Title: Proteins co-immunoprecipitated with Torch from pharaoh ant gyne brood

Torch is a protein found only in Hymenoptera that regulates caste-specific organ growth in ants. Whole-body lysates of pharaoh ant (Monomorium pharaonis) gyne brood, pooling third-instar larvae, prepupae and early pupae, were immunoprecipitated with an anti-Torch antibody. The eluates were compared with matched normal-IgG control immunoprecipitations by label-free LC-MS/MS to find proteins that bind Torch specifically.

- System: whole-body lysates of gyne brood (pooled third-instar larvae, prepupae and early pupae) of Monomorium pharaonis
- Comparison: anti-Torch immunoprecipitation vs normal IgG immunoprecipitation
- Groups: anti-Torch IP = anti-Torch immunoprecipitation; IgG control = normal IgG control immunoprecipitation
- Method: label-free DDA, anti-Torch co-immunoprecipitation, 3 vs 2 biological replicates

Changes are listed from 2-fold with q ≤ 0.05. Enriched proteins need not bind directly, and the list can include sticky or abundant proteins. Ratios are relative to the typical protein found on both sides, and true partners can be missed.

Of 65 proteins compared, 1 was enriched.

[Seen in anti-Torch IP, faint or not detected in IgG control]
Gene or accession	Description	Replicates detected
XP_036149432.1	uncharacterized protein LOC105839887	3/3

The uncharacterized LOC105839887 is higher in the anti-Torch immunoprecipitate than in the IgG control, and it was detected only with the Torch antibody. Because Torch is restricted to Hymenoptera, its protein may carry an uncharacterized annotation in the ant genome. This list cannot confirm that identity.